Vitis vinifera VIT_08s0007g07220 Small ribosomal subunit protein uS7 domain-containing protein

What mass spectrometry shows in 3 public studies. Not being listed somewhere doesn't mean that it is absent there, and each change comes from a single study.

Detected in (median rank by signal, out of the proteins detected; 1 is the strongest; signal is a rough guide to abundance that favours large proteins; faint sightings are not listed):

• leaf petiole (Vitis vinifera with Grapevine red blotch virus)	#180 of 4000 (1 study)
• leaf petiole	#240 of 3900 (1 study)
• young leaf (Vitis vinifera with Grapevine red blotch virus)	#290 of 2400 (1 study)
• berry mesocarp	#230 of 1400 (1 study)
• young leaf	#320 of 2400 (1 study)
• leaf (Vitis vinifera with Grapevine red blotch virus)	#550 of 3000 (1 study)
• leaf	#560 of 2900 (1 study)
• berry skin	#520 of 1000 (1 study)
• berry skin (Vitis vinifera with Vitis labrusca)	#530 of 820 (1 study)
• berry skin (Vitis vinifera with Vitis berlandieri with Vitis riparia)	#600 of 1000 (1 study)

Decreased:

• veraison vs pre-veraison, in berry mesocarp of Niagara Rosada grapevine: 1.8× (n=3)
• post-veraison vs pre-veraison, in berry mesocarp of Niagara Rosada grapevine: 2× (n=3)